**Human cytomegalovirus Ribonucleoside-diphosphate reductase large subunit-like protein (RIR1) [Q6SW87]**

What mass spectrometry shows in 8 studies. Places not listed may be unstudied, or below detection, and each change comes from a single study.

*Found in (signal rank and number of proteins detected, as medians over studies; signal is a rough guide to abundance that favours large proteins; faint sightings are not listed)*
- HFFF2 cells (Homo sapiens with Human betaherpesvirus 5); no. 170 of 6800 (1 study)
- fibroblasts (Homo sapiens with human cytomegalovirus); no. 800 of 6600 (1 study)
- HFFF-TERT fibroblasts (Homo sapiens with Human betaherpesvirus 5); no. 1100 of 7000 (2 studies, 270 to 2000)
- HFFF-TERT fibroblasts (Homo sapiens with human cytomegalovirus); no. 2000 of 5800 (1 study)

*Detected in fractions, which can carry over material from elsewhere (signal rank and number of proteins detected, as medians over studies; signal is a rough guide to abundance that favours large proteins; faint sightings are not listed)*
- virions (Human betaherpesvirus 5 with Homo sapiens); no. 16 of 2300 (2 studies, 12 to 20)
- HF-TERT fibroblasts, cell surface (Homo sapiens with human cytomegalovirus); no. 130 of 1700 (1 study)